## LOC100272371, Isocitrate dehydrogenase, Zea mays

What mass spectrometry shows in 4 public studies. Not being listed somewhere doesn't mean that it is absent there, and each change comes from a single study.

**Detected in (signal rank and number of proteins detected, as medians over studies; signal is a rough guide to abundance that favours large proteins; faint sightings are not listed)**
- leaf: no. 300 of 1500 (3 studies, 170 to 400)
- root: no. 260 of 1000 (3 studies, 170 to 3100)

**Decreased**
- low nitrogen (10% N) vs high nitrogen (100% N) [leaves of popcorn inbred line P2 (high nitrogen use efficiency) at V6 stage]: 1.7-fold (n=3)
- low nitrogen (10% N) vs high nitrogen (100% N) [leaves of popcorn inbred line L80 (low nitrogen use efficiency) at V6 stage]: 1.7-fold (n=3)